Gallus gallus ETNK1 (Uncharacterized protein)

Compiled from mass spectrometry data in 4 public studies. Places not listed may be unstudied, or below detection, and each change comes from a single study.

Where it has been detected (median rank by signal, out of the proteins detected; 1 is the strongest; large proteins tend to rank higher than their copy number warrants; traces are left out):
* chondrogenic micromass culture: #3000 of 5900 (1 study)
* midbrain: #3600 of 5800 (1 study)
* brain: #4100 of 6300 (1 study)

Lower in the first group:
* day 6 vs day 1 of chondrogenic culture — chondrogenic micromass cultures from chicken embryonic limb bud chondroprogenitor cells — 6.2x (n=3)

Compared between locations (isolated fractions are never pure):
* migrasomes (collagen) vs cell body — Gallus gallus embryo cells — 2.2x lower (n=3)
* migrasomes (trypsin) vs cell body — Gallus gallus embryo cells — 2.5x lower (n=2)